## Mouse urine proteins after eight weeks of hormone pellet treatment versus before treatment

In this mouse model a steroid hormone pellet is implanted to produce prostate enlargement and obstructed urine outflow, mimicking benign prostatic hyperplasia. Urine from the same males was compared before implantation and after eight weeks, the point at which urinary dysfunction is established. Urine from untreated mice was not analysed over the same period.

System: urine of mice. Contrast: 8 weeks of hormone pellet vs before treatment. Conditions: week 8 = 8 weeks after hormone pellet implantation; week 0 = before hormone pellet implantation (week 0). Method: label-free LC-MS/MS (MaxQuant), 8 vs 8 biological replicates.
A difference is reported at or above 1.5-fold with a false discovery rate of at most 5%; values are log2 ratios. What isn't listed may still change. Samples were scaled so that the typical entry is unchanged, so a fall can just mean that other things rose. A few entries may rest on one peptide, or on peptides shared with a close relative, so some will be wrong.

Of 165 proteins compared, 11 were higher and 9 lower in “week 8” than in “week 0”.

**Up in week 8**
Gusb (Beta-glucuronidase) [P12265]; +5.1
Ctsb (Cathepsin B) [P10605]; +3.1
Cp (Ceruloplasmin) [Q61147]; +3.1
Hamp2 (Hepcidin-2) [Q80T19]; +2.8
Mup4 (Major urinary protein 4) [P11590]; +2.7
Gns (N-acetylglucosamine-6-sulfatase) [Q8BFR4]; +2.3
Galns (N-acetylgalactosamine-6-sulfatase) [Q571E4]; +2.1
Hpx (Hemopexin) [Q91X72]; +1.9
Tf (Serotransferrin) [Q921I1]; +1.6
Sod3 (Extracellular superoxide dismutase [Cu-Zn]) [O09164]; +1.5
Psap (Prosaposin) [Q61207]; +1.1

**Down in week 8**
Ly6c1 (Lymphocyte antigen 6C1) [P0CW02]; -9.2
Lyve1 (Lymphatic vessel endothelial hyaluronic acid receptor 1) [Q8BHC0]; -3.0
Mup20 (Major urinary protein 20) [Q5FW60]; -2.6
Amy2a5 (Pancreatic alpha-amylase 2a5) [P00688]; -2.2
Mup3 (Major urinary protein 3) [P04939]; -2.1
Mup17 (Major urinary protein 17) [B5X0G2]; -1.9
Tff1 (Trefoil factor 1) [Q08423]; -1.6
Ptgds (Prostaglandin-H2 D-isomerase) [O09114]; -1.2
Dnase1 (Deoxyribonuclease-1) [P49183]; -1.1

Lysosomal hydrolases such as beta-glucuronidase, cathepsin B, N-acetylglucosamine-6-sulfatase and prosaposin are higher. Iron-related and acute-phase proteins (ceruloplasmin, hepcidin-2, hemopexin, transferrin) also rise. Major urinary proteins 3, 17 and 20 fall, while Mup4 increases.